## TMEM14A – Transmembrane protein 14A, Homo sapiens [Q9Y6G1]

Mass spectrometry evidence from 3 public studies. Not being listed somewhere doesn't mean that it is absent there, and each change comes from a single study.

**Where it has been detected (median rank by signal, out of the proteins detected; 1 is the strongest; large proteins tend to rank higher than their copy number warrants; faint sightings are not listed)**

  liver; #3100 of 4600 (1 study)
  NCI-H660 cells; #5900 of 9500 (1 study)

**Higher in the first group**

  compound T (48 h) vs DMSO — human LNCaP cells — 3.3-fold (n=3)

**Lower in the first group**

  gefitinib-resistant HCC827/GR vs parental HCC827 — human HCC827 lung adenocarcinoma cells — quantified only in HCC827 parental (n=3)